**Danio rerio tuba1b, Tubulin alpha chain**

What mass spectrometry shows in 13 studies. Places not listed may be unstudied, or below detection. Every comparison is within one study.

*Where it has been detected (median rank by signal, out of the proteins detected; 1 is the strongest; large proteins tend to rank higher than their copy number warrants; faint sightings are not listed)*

  sperm | rank 33 of 4700 (1 study)
  atrium | rank 110 of 5300 (1 study)
  eye | rank 80 of 1700 (2 studies, 41 to 120)
  endothelial cells | rank 93 of 2000 (1 study)
  ventricle | rank 180 of 5000 (1 study)
  larval trunk | rank 220 of 5700 (1 study)
  tectum and habenula | rank 100 of 720 (1 study)
  liver | rank 420 of 5200 (1 study)
  telencephalon | rank 220 of 700 (1 study)
  medulla oblongata | rank 260 of 580 (1 study)
  embryo | rank 460 of 1500 (1 study)
  PAC2 cells | rank 980 of 6400 (1 study)
  heart | rank 550 of 1200 (1 study)

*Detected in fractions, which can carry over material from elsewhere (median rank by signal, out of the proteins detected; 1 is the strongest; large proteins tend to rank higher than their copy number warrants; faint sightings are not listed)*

  brain, myelin | rank 18 of 480 (1 study)
  lens, cortex | rank 76 of 1600 (1 study)
  lens, nucleus | rank 100 of 1500 (1 study)